# Protein enrichment on flow-sorted metaphase chromosomes versus mitotic lysate in mouse embryonic stem cells (1 to 154 of 924)

Unfixed metaphase chromosomes from mouse E14Tg2a embryonic stem cells were purified by flow cytometry after staining with Hoechst 33258 and chromomycin A3. Their proteins were compared with those of the mitotic lysate pellet before sorting, using equal numbers of chromosomes. Proteins higher after sorting are taken to be bound to mitotic chromosomes, which is relevant to how gene-regulatory information might be carried through cell division.

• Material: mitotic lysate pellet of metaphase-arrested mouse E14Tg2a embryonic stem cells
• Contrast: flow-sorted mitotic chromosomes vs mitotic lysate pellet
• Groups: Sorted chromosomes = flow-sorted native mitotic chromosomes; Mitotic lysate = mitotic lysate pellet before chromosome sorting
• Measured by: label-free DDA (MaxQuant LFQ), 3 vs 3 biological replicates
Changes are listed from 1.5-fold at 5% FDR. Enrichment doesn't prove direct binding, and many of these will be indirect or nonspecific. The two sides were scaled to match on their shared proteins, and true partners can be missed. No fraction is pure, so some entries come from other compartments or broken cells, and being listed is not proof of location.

Of 3071 proteins tested, 924 were enriched.

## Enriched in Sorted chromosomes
{"gene": "Hist1h2af/Hist1h2ap/Hist1h2ao/…", "accession": "Q8CGP5", "protein_name": "Histone H2A type 1-F", "fold_change": "73-fold", "replicates_agreeing": "3/3"}
{"gene": "Hmga1", "accession": "P17095", "protein_name": "High mobility group protein HMG-I/HMG-Y", "fold_change": "33-fold", "replicates_agreeing": "3/3"}
{"gene": "Psip1", "accession": "Q99JF8", "protein_name": "PC4 and SFRS1-interacting protein", "fold_change": "16-fold", "replicates_agreeing": "3/3"}
{"gene": "Mafg", "accession": "O54790", "protein_name": "Transcription factor MafG", "fold_change": "14-fold", "replicates_agreeing": "3/3"}
{"gene": "Tfam", "accession": "P40630", "protein_name": "Transcription factor A, mitochondrial", "fold_change": "14-fold", "replicates_agreeing": "3/3"}
{"gene": "Dek", "accession": "Q7TNV0", "protein_name": "Protein DEK", "fold_change": "13-fold", "replicates_agreeing": "3/3"}
{"gene": "Dppa4", "accession": "Q8CCG4", "protein_name": "Developmental pluripotency-associated protein 4", "fold_change": "12-fold", "replicates_agreeing": "3/3"}
{"gene": "Top2b", "accession": "Q64511", "protein_name": "DNA topoisomerase 2-beta", "fold_change": "12-fold", "replicates_agreeing": "3/3"}
{"gene": "H2ax", "accession": "P27661", "protein_name": "Histone H2AX", "fold_change": "12-fold", "replicates_agreeing": "3/3"}
{"gene": "Top2a", "accession": "Q01320", "protein_name": "DNA topoisomerase 2-alpha", "fold_change": "12-fold", "replicates_agreeing": "3/3"}
{"gene": "H2bc4/H2bc9/H2bc18/…", "accession": "Q6ZWY9", "protein_name": "Histone H2B type 1-C/E/G", "fold_change": "12-fold", "replicates_agreeing": "3/3"}
{"gene": "H3-3a/H3-5", "accession": "P84244", "protein_name": "Histone H3.3", "fold_change": "11-fold", "replicates_agreeing": "3/3"}
{"gene": "Atrx", "accession": "Q61687", "protein_name": "Transcriptional regulator ATRX", "fold_change": "11-fold", "replicates_agreeing": "3/3"}
{"gene": "H2bu2/H2bc26", "accession": "Q9D2U9", "protein_name": "H2B.U histone 2", "fold_change": "10-fold", "replicates_agreeing": "3/3"}
{"gene": "Cdk2ap1/Cdk2ap2", "accession": "O35207", "protein_name": "Cyclin-dependent kinase 2-associated protein 1", "fold_change": "10-fold", "replicates_agreeing": "3/3"}
{"gene": "Incenp", "accession": "Q9WU62", "protein_name": "Inner centromere protein", "fold_change": "10-fold", "replicates_agreeing": "3/3"}
{"gene": "H3c2", "accession": "P84228", "protein_name": "Histone H3.2", "fold_change": "9.8-fold", "replicates_agreeing": "3/3"}
{"gene": "Birc5", "accession": "O70201", "protein_name": "Baculoviral IAP repeat-containing protein 5", "fold_change": "9.8-fold", "replicates_agreeing": "3/3"}
{"gene": "Eif5b", "accession": "Q05D44", "protein_name": "Eukaryotic translation initiation factor 5B", "fold_change": "9.6-fold", "replicates_agreeing": "3/3"}
{"gene": "Dppa2", "accession": "Q9CWH0", "protein_name": "Developmental pluripotency-associated protein 2", "fold_change": "9.2-fold", "replicates_agreeing": "3/3"}
{"gene": "Mki67", "accession": "E9PVX6", "protein_name": "Proliferation marker protein Ki-67", "fold_change": "9.1-fold", "replicates_agreeing": "3/3"}
{"gene": "Utf1", "accession": "Q6J1H4", "protein_name": "Undifferentiated embryonic cell transcription factor 1", "fold_change": "9.1-fold", "replicates_agreeing": "3/3"}
{"gene": "Banf1", "accession": "O54962", "protein_name": "Barrier-to-autointegration factor", "fold_change": "9.1-fold", "replicates_agreeing": "3/3"}
{"gene": "Supt16h", "accession": "Q920B9", "protein_name": "FACT complex subunit SPT16", "fold_change": "9.1-fold", "replicates_agreeing": "3/3"}
{"gene": "Hmgn1", "accession": "P18608", "protein_name": "Non-histone chromosomal protein HMG-14", "fold_change": "9.1-fold", "replicates_agreeing": "3/3"}
{"gene": "Mecp2", "accession": "Q9Z2D6", "protein_name": "Methyl-CpG-binding protein 2", "fold_change": "9.1-fold", "replicates_agreeing": "3/3"}
{"gene": "Rcc1", "accession": "Q8VE37", "protein_name": "Regulator of chromosome condensation", "fold_change": "8.9-fold", "replicates_agreeing": "3/3"}
{"gene": "Bacc1", "accession": "Q9DCT6", "protein_name": "BPTF-associated chromatin complex component 1", "fold_change": "8.9-fold", "replicates_agreeing": "3/3"}
{"gene": "Parp1", "accession": "P11103", "protein_name": "Poly [ADP-ribose] polymerase 1", "fold_change": "8.8-fold", "replicates_agreeing": "3/3"}
{"gene": "Smarca5", "accession": "Q91ZW3", "protein_name": "SWI/SNF-related matrix-associated actin-dependent regulator of chromatin subfamily A member 5", "fold_change": "8.6-fold", "replicates_agreeing": "3/3"}
{"gene": "Atf2", "accession": "P16951", "protein_name": "Cyclic AMP-dependent transcription factor ATF-2", "fold_change": "8.6-fold", "replicates_agreeing": "3/3"}
{"gene": "Tcf20", "accession": "Q9EPQ8", "protein_name": "Transcription factor 20", "fold_change": "8.5-fold", "replicates_agreeing": "3/3"}
{"gene": "Hdgfl2", "accession": "Q3UMU9", "protein_name": "Hepatoma-derived growth factor-related protein 2", "fold_change": "8.4-fold", "replicates_agreeing": "3/3"}
{"gene": "Baz1b", "accession": "Q9Z277", "protein_name": "Tyrosine-protein kinase BAZ1B", "fold_change": "8.4-fold", "replicates_agreeing": "3/3"}
{"gene": "Ncaph", "accession": "Q8C156", "protein_name": "Condensin complex subunit 2", "fold_change": "8.4-fold", "replicates_agreeing": "3/3"}
{"gene": "Ubtf", "accession": "P25976", "protein_name": "Nucleolar transcription factor 1", "fold_change": "8.3-fold", "replicates_agreeing": "3/3"}
{"gene": "Ing5", "accession": "Q9D8Y8", "protein_name": "Inhibitor of growth protein 5", "fold_change": "8.1-fold", "replicates_agreeing": "3/3"}
{"gene": "Lig3", "accession": "P97386", "protein_name": "DNA ligase 3", "fold_change": "8.1-fold", "replicates_agreeing": "3/3"}
{"gene": "Macroh2a2", "accession": "Q8CCK0", "protein_name": "Core histone macro-H2A.2", "fold_change": "8.1-fold", "replicates_agreeing": "3/3"}
{"gene": "Jun", "accession": "P05627", "protein_name": "Transcription factor Jun", "fold_change": "8-fold", "replicates_agreeing": "3/3"}
{"gene": "Brwd1", "accession": "Q921C3", "protein_name": "Bromodomain and WD repeat-containing protein 1", "fold_change": "8-fold", "replicates_agreeing": "3/3"}
{"gene": "Znf518a", "accession": "B2RRF6", "protein_name": "Zinc finger protein 518A", "fold_change": "7.9-fold", "replicates_agreeing": "3/3"}
{"gene": "H4c1", "accession": "P62806", "protein_name": "Histone H4", "fold_change": "7.9-fold", "replicates_agreeing": "3/3"}
{"gene": "Kif4", "accession": "P33174", "protein_name": "Chromosome-associated kinesin KIF4", "fold_change": "7.8-fold", "replicates_agreeing": "3/3"}
{"gene": "Brd3", "accession": "Q8K2F0", "protein_name": "Bromodomain-containing protein 3", "fold_change": "7.8-fold", "replicates_agreeing": "3/3"}
{"gene": "Dnttip1", "accession": "Q99LB0", "protein_name": "Deoxynucleotidyltransferase terminal-interacting protein 1", "fold_change": "7.7-fold", "replicates_agreeing": "3/3"}
{"gene": "Ncaph2", "accession": "Q8BSP2", "protein_name": "Condensin-2 complex subunit H2", "fold_change": "7.7-fold", "replicates_agreeing": "3/3"}
{"gene": "Meaf6", "accession": "Q2VPQ9", "protein_name": "Chromatin modification-related protein MEAF6", "fold_change": "7.7-fold", "replicates_agreeing": "3/3"}
{"gene": "Ssrp1", "accession": "Q08943", "protein_name": "FACT complex subunit SSRP1", "fold_change": "7.6-fold", "replicates_agreeing": "3/3"}
{"gene": "Adnp", "accession": "Q9Z103", "protein_name": "Activity-dependent neuroprotector homeobox protein", "fold_change": "7.5-fold", "replicates_agreeing": "3/3"}
{"gene": "Phf14", "accession": "Q9D4H9", "protein_name": "PHD finger protein 14", "fold_change": "7.5-fold", "replicates_agreeing": "3/3"}
{"gene": "Cenpv", "accession": "Q9CXS4", "protein_name": "Centromere protein V", "fold_change": "7.5-fold", "replicates_agreeing": "3/3"}
{"gene": "Rps19bp1", "accession": "Q8C6B9", "protein_name": "Active regulator of SIRT1", "fold_change": "7.4-fold", "replicates_agreeing": "3/3"}
{"gene": "Suz12", "accession": "Q80U70", "protein_name": "Polycomb protein Suz12", "fold_change": "7.4-fold", "replicates_agreeing": "3/3"}
{"gene": "Smarce1", "accession": "O54941", "protein_name": "SWI/SNF-related matrix-associated actin-dependent regulator of chromatin subfamily E member 1", "fold_change": "7.4-fold", "replicates_agreeing": "3/3"}
{"gene": "Sox2", "accession": "P48432", "protein_name": "Transcription factor SOX-2", "fold_change": "7.4-fold", "replicates_agreeing": "3/3"}
{"gene": "Brpf1", "accession": "B2RRD7", "protein_name": "Peregrin", "fold_change": "7.4-fold", "replicates_agreeing": "3/3"}
{"gene": "Zfp292", "accession": "Q9Z2U2", "protein_name": "Zinc finger protein 292", "fold_change": "7.4-fold", "replicates_agreeing": "3/3"}
{"gene": "Cenpc", "accession": "P49452", "protein_name": "Centromere protein C", "fold_change": "7.3-fold", "replicates_agreeing": "3/3"}
{"gene": "Cdca8", "accession": "Q8BHX3", "protein_name": "Borealin", "fold_change": "7.3-fold", "replicates_agreeing": "3/3"}
{"gene": "Chd4", "accession": "Q6PDQ2", "protein_name": "Chromodomain-helicase-DNA-binding protein 4", "fold_change": "7.3-fold", "replicates_agreeing": "3/3"}
{"gene": "Gatad2a", "accession": "Q8CHY6", "protein_name": "Transcriptional repressor p66 alpha", "fold_change": "7.2-fold", "replicates_agreeing": "3/3"}
{"gene": "Atf7", "accession": "Q8R0S1", "protein_name": "Cyclic AMP-dependent transcription factor ATF-7", "fold_change": "7.1-fold", "replicates_agreeing": "3/3"}
{"gene": "Trim24", "accession": "Q64127", "protein_name": "Transcription intermediary factor 1-alpha", "fold_change": "7.1-fold", "replicates_agreeing": "3/3"}
{"gene": "Dnmt3b", "accession": "O88509", "protein_name": "DNA (cytosine-5)-methyltransferase 3B", "fold_change": "7.1-fold", "replicates_agreeing": "3/3"}
{"gene": "Orc2", "accession": "Q60862", "protein_name": "Origin recognition complex subunit 2", "fold_change": "7.1-fold", "replicates_agreeing": "3/3"}
{"gene": "Macroh2a1", "accession": "Q9QZQ8", "protein_name": "Core histone macro-H2A.1", "fold_change": "7-fold", "replicates_agreeing": "3/3"}
{"gene": "Orc1", "accession": "Q9Z1N2", "protein_name": "Origin recognition complex subunit 1", "fold_change": "7-fold", "replicates_agreeing": "3/3"}
{"gene": "Adnp2", "accession": "Q8CHC8", "protein_name": "Activity-dependent neuroprotector homeobox protein 2", "fold_change": "7-fold", "replicates_agreeing": "3/3"}
{"gene": "Nepro", "accession": "Q8R2U2", "protein_name": "Nucleolus and neural progenitor protein", "fold_change": "7-fold", "replicates_agreeing": "3/3"}
{"gene": "Fsaf1", "accession": "Q8CIL4", "protein_name": "40S small subunit processome assembly factor 1", "fold_change": "7-fold", "replicates_agreeing": "3/3"}
{"gene": "Kdm2a", "accession": "P59997", "protein_name": "Lysine-specific demethylase 2A", "fold_change": "6.9-fold", "replicates_agreeing": "3/3"}
{"gene": "H2az2/H2az1", "accession": "Q3THW5", "protein_name": "Histone H2A.V", "fold_change": "6.9-fold", "replicates_agreeing": "3/3"}
{"gene": "Cecr2", "accession": "E9Q2Z1", "protein_name": "Chromatin remodeling regulator CECR2", "fold_change": "6.9-fold", "replicates_agreeing": "3/3"}
{"gene": "Phip", "accession": "Q8VDD9", "protein_name": "PH-interacting protein", "fold_change": "6.9-fold", "replicates_agreeing": "3/3"}
{"gene": "Mis12", "accession": "Q9CY25", "protein_name": "Protein MIS12 homolog", "fold_change": "6.8-fold", "replicates_agreeing": "3/3"}
{"gene": "Baz1a", "accession": "O88379", "protein_name": "Bromodomain adjacent to zinc finger domain protein 1A", "fold_change": "6.8-fold", "replicates_agreeing": "3/3"}
{"gene": "Mbd1", "accession": "Q9Z2E2", "protein_name": "Methyl-CpG-binding domain protein 1", "fold_change": "6.7-fold", "replicates_agreeing": "3/3"}
{"gene": "Hmg20b", "accession": "Q9Z104", "protein_name": "SWI/SNF-related matrix-associated actin-dependent regulator of chromatin subfamily E member 1-related", "fold_change": "6.6-fold", "replicates_agreeing": "3/3"}
{"gene": "Kif22", "accession": "Q3V300", "protein_name": "Kinesin-like protein KIF22", "fold_change": "6.6-fold", "replicates_agreeing": "3/3"}
{"gene": "Tpx2", "accession": "A2APB8", "protein_name": "Targeting protein for Xklp2", "fold_change": "6.6-fold", "replicates_agreeing": "3/3"}
{"gene": "Vrk1", "accession": "Q80X41", "protein_name": "Serine/threonine-protein kinase VRK1", "fold_change": "6.6-fold", "replicates_agreeing": "3/3"}
{"gene": "Smarca4", "accession": "Q3TKT4", "protein_name": "SWI/SNF-related matrix-associated actin-dependent regulator of chromatin subfamily A member 4", "fold_change": "6.5-fold", "replicates_agreeing": "3/3"}
{"gene": "Top1", "accession": "Q04750", "protein_name": "DNA topoisomerase 1", "fold_change": "6.5-fold", "replicates_agreeing": "3/3"}
{"gene": "Imp3", "accession": "Q921Y2", "protein_name": "U3 small nucleolar ribonucleoprotein protein IMP3", "fold_change": "6.5-fold", "replicates_agreeing": "3/3"}
{"gene": "Aff4", "accession": "Q9ESC8", "protein_name": "AF4/FMR2 family member 4", "fold_change": "6.5-fold", "replicates_agreeing": "3/3"}
{"gene": "Gtf2f1", "accession": "Q3THK3", "protein_name": "General transcription factor IIF subunit 1", "fold_change": "6.4-fold", "replicates_agreeing": "3/3"}
{"gene": "Kif18b", "accession": "Q6PFD6", "protein_name": "Kinesin-like protein KIF18B", "fold_change": "6.3-fold", "replicates_agreeing": "3/3"}
{"gene": "Taok1", "accession": "Q5F2E8", "protein_name": "Serine/threonine-protein kinase TAO1", "fold_change": "6.3-fold", "replicates_agreeing": "3/3"}
{"gene": "Hmg20a", "accession": "Q9DC33", "protein_name": "High mobility group protein 20A", "fold_change": "6.3-fold", "replicates_agreeing": "3/3"}
{"gene": "H3c1", "accession": "P68433", "protein_name": "Histone H3.1", "fold_change": "6.3-fold", "replicates_agreeing": "2/2"}
{"gene": "Utp6", "accession": "Q8VCY6", "protein_name": "U3 small nucleolar RNA-associated protein 6 homolog", "fold_change": "6.3-fold", "replicates_agreeing": "3/3"}
{"gene": "Mphosph10", "accession": "Q810V0", "protein_name": "U3 small nucleolar ribonucleoprotein protein MPP10", "fold_change": "6.3-fold", "replicates_agreeing": "3/3"}
{"gene": "Aatf", "accession": "Q9JKX4", "protein_name": "Protein AATF", "fold_change": "6.3-fold", "replicates_agreeing": "3/3"}
{"gene": "Chd7", "accession": "A2AJK6", "protein_name": "Chromodomain-helicase-DNA-binding protein 7", "fold_change": "6.3-fold", "replicates_agreeing": "3/3"}
{"gene": "Creb1", "accession": "Q01147", "protein_name": "Cyclic AMP-responsive element-binding protein 1", "fold_change": "6.2-fold", "replicates_agreeing": "3/3"}
{"gene": "Mta1", "accession": "Q8K4B0", "protein_name": "Metastasis-associated protein MTA1", "fold_change": "6.2-fold", "replicates_agreeing": "3/3"}
{"gene": "Abcf1", "accession": "Q6P542", "protein_name": "ATP-binding cassette sub-family F member 1", "fold_change": "6.2-fold", "replicates_agreeing": "3/3"}
{"gene": "Mdk", "accession": "P12025", "protein_name": "Midkine", "fold_change": "6.2-fold", "replicates_agreeing": "3/3"}
{"gene": "Emg1", "accession": "O35130", "protein_name": "Ribosomal RNA small subunit methyltransferase NEP1", "fold_change": "6.2-fold", "replicates_agreeing": "3/3"}
{"gene": "Uhrf1", "accession": "Q8VDF2", "protein_name": "E3 ubiquitin-protein ligase UHRF1", "fold_change": "6.1-fold", "replicates_agreeing": "3/3"}
{"gene": "Smarca1", "accession": "Q6PGB8", "protein_name": "SWI/SNF-related matrix-associated actin-dependent regulator of chromatin subfamily A member 1", "fold_change": "6.1-fold", "replicates_agreeing": "3/3"}
{"gene": "Knl1", "accession": "Q66JQ7", "protein_name": "Outer kinetochore KNL1 complex subunit KNL1", "fold_change": "6.1-fold", "replicates_agreeing": "3/3"}
{"gene": "Ncapd2", "accession": "Q8K2Z4", "protein_name": "Condensin complex subunit 1", "fold_change": "6.1-fold", "replicates_agreeing": "3/3"}
{"gene": "Hirip3", "accession": "Q8BLH7", "protein_name": "HIRA-interacting protein 3", "fold_change": "6.1-fold", "replicates_agreeing": "3/3"}
{"gene": "Ino80c", "accession": "Q8BHA0", "protein_name": "INO80 complex subunit C", "fold_change": "6.1-fold", "replicates_agreeing": "3/3"}
{"gene": "Sub1", "accession": "P11031", "protein_name": "Activated RNA polymerase II transcriptional coactivator p15", "fold_change": "6.1-fold", "replicates_agreeing": "3/3"}
{"gene": "Orc5", "accession": "Q9WUV0", "protein_name": "Origin recognition complex subunit 5", "fold_change": "6-fold", "replicates_agreeing": "3/3"}
{"gene": "Tmpo", "accession": "Q61033", "protein_name": "Lamina-associated polypeptide 2, isoforms alpha/zeta", "fold_change": "6-fold", "replicates_agreeing": "3/3"}
{"gene": "Rrp7a", "accession": "Q9D1C9", "protein_name": "Ribosomal RNA-processing protein 7 homolog A", "fold_change": "6-fold", "replicates_agreeing": "3/3"}
{"gene": "Slx9", "accession": "P58468", "protein_name": "Ribosome biogenesis protein SLX9 homolog", "fold_change": "6-fold", "replicates_agreeing": "3/3"}
{"gene": "Eloa", "accession": "Q8CB77", "protein_name": "Elongin-A", "fold_change": "6-fold", "replicates_agreeing": "3/3"}
{"gene": "Cenpn", "accession": "Q9CZW2", "protein_name": "Centromere protein N", "fold_change": "6-fold", "replicates_agreeing": "3/3"}
{"gene": "Orc3", "accession": "Q9JK30", "protein_name": "Origin recognition complex subunit 3", "fold_change": "6-fold", "replicates_agreeing": "3/3"}
{"gene": "Sgo1", "accession": "Q9CXH7", "protein_name": "Shugoshin 1", "fold_change": "6-fold", "replicates_agreeing": "3/3"}
{"gene": "Dnmt1", "accession": "P13864", "protein_name": "DNA (cytosine-5)-methyltransferase 1", "fold_change": "6-fold", "replicates_agreeing": "3/3"}
{"gene": "Hmgn2", "accession": "P09602", "protein_name": "Non-histone chromosomal protein HMG-17", "fold_change": "6-fold", "replicates_agreeing": "2/2"}
{"gene": "Bod1l", "accession": "E9Q6J5", "protein_name": "Biorientation of chromosomes in cell division protein 1-like 1", "fold_change": "5.9-fold", "replicates_agreeing": "3/3"}
{"gene": "Wiz", "accession": "O88286", "protein_name": "Protein Wiz", "fold_change": "5.9-fold", "replicates_agreeing": "3/3"}
{"gene": "Mbd3", "accession": "Q9Z2D8", "protein_name": "Methyl-CpG-binding domain protein 3", "fold_change": "5.9-fold", "replicates_agreeing": "3/3"}
{"gene": "Arid1a", "accession": "A2BH40", "protein_name": "AT-rich interactive domain-containing protein 1A", "fold_change": "5.9-fold", "replicates_agreeing": "3/3"}
{"gene": "Chd8", "accession": "Q09XV5", "protein_name": "Chromodomain-helicase-DNA-binding protein 8", "fold_change": "5.8-fold", "replicates_agreeing": "3/3"}
{"gene": "Mis18bp1", "accession": "Q80WQ8", "protein_name": "Mis18-binding protein 1", "fold_change": "5.8-fold", "replicates_agreeing": "3/3"}
{"gene": "Smc4", "accession": "Q8CG47", "protein_name": "Structural maintenance of chromosomes protein 4", "fold_change": "5.8-fold", "replicates_agreeing": "3/3"}
{"gene": "Pcgf6", "accession": "Q99NA9", "protein_name": "Polycomb group RING finger protein 6", "fold_change": "5.8-fold", "replicates_agreeing": "3/3"}
{"gene": "Brwd3", "accession": "A2AHJ4", "protein_name": "Bromodomain and WD repeat-containing protein 3", "fold_change": "5.7-fold", "replicates_agreeing": "3/3"}
{"gene": "Rrp1", "accession": "P56183", "protein_name": "Ribosomal RNA processing protein 1 homolog A", "fold_change": "5.7-fold", "replicates_agreeing": "3/3"}
{"gene": "Tfe3", "accession": "Q64092", "protein_name": "Transcription factor E3", "fold_change": "5.7-fold", "replicates_agreeing": "3/3"}
{"gene": "Utp4", "accession": "Q8R2N2", "protein_name": "U3 small nucleolar RNA-associated protein 4 homolog", "fold_change": "5.6-fold", "replicates_agreeing": "3/3"}
{"gene": "Smarcc1", "accession": "P97496", "protein_name": "SWI/SNF complex subunit SMARCC1", "fold_change": "5.6-fold", "replicates_agreeing": "3/3"}
{"gene": "Epc1", "accession": "Q8C9X6", "protein_name": "Enhancer of polycomb homolog 1", "fold_change": "5.6-fold", "replicates_agreeing": "3/3"}
{"gene": "Gatad2b", "accession": "Q8VHR5", "protein_name": "Transcriptional repressor p66-beta", "fold_change": "5.6-fold", "replicates_agreeing": "3/3"}
{"gene": "Mtf2", "accession": "Q02395", "protein_name": "Metal-response element-binding transcription factor 2", "fold_change": "5.6-fold", "replicates_agreeing": "3/3"}
{"gene": "Kmt5a", "accession": "Q2YDW7", "protein_name": "N-lysine methyltransferase KMT5A", "fold_change": "5.6-fold", "replicates_agreeing": "3/3"}
{"gene": "Pphln1", "accession": "Q8K2H1", "protein_name": "Periphilin-1", "fold_change": "5.5-fold", "replicates_agreeing": "3/3"}
{"gene": "Suv39h2", "accession": "Q9EQQ0", "protein_name": "Histone-lysine N-methyltransferase SUV39H2", "fold_change": "5.5-fold", "replicates_agreeing": "3/3"}
{"gene": "Foxk1", "accession": "P42128", "protein_name": "Forkhead box protein K1", "fold_change": "5.5-fold", "replicates_agreeing": "3/3"}
{"gene": "Nop14", "accession": "Q8R3N1", "protein_name": "Nucleolar protein 14", "fold_change": "5.4-fold", "replicates_agreeing": "3/3"}
{"gene": "Wdr3", "accession": "Q8BHB4", "protein_name": "WD repeat-containing protein 3", "fold_change": "5.4-fold", "replicates_agreeing": "3/3"}
{"gene": "Ehmt1", "accession": "Q5DW34", "protein_name": "Histone-lysine N-methyltransferase EHMT1", "fold_change": "5.4-fold", "replicates_agreeing": "3/3"}
{"gene": "Utp18", "accession": "Q5SSI6", "protein_name": "U3 small nucleolar RNA-associated protein 18 homolog", "fold_change": "5.4-fold", "replicates_agreeing": "3/3"}
{"gene": "Kat7", "accession": "Q5SVQ0", "protein_name": "Histone acetyltransferase KAT7", "fold_change": "5.4-fold", "replicates_agreeing": "3/3"}
{"gene": "Pwp2", "accession": "Q8BU03", "protein_name": "Periodic tryptophan protein 2 homolog", "fold_change": "5.4-fold", "replicates_agreeing": "3/3"}
{"gene": "Smarcd1", "accession": "Q61466", "protein_name": "SWI/SNF-related matrix-associated actin-dependent regulator of chromatin subfamily D member 1", "fold_change": "5.4-fold", "replicates_agreeing": "3/3"}
{"gene": "Kat6b", "accession": "Q8BRB7", "protein_name": "Histone acetyltransferase KAT6B", "fold_change": "5.3-fold", "replicates_agreeing": "3/3"}
{"gene": "Ccdc137", "accession": "Q8R0K4", "protein_name": "Coiled-coil domain-containing protein 137", "fold_change": "5.3-fold", "replicates_agreeing": "3/3"}

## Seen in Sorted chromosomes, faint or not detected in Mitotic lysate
{"gene_name": "Tfpt", "protein_id": "Q3U1J1", "name": "TCF3 fusion partner homolog", "replicates_detected": "3/3"}
{"gene_name": "Cenpo", "protein_id": "Q8K015", "name": "Centromere protein O", "replicates_detected": "3/3"}
{"gene_name": "Cenps", "protein_id": "Q9D084", "name": "Centromere protein S", "replicates_detected": "3/3"}
{"gene_name": "Hmga2", "protein_id": "P52927", "name": "High mobility group protein HMGI-C", "replicates_detected": "3/3"}
{"gene_name": "Epop", "protein_id": "Q7TNS8", "name": "Elongin BC and Polycomb repressive complex 2-associated protein", "replicates_detected": "3/3"}
{"gene_name": "Ing3", "protein_id": "Q8VEK6", "name": "Inhibitor of growth protein 3", "replicates_detected": "3/3"}
{"gene_name": "Tdg", "protein_id": "P56581", "name": "G/T mismatch-specific thymine DNA glycosylase", "replicates_detected": "3/3"}
{"gene_name": "Srp9", "protein_id": "P49962", "name": "Signal recognition particle 9 kDa protein", "replicates_detected": "3/3"}

Among the most enriched are histones and their variants, architectural chromatin proteins such as Hmga1, Dek and Hmgn1, both topoisomerase II isoforms, and the chromosomal passenger proteins Incenp and survivin (Birc5). Pluripotency-associated chromatin factors including Dppa2, Dppa4 and Utf1, together with Mecp2 and the PRC2-associated Epop, are also enriched, consistent with repressors and stem-cell factors remaining on chromatin in mitosis. Many other proteins were depleted by sorting, as expected for material not bound to chromosomes.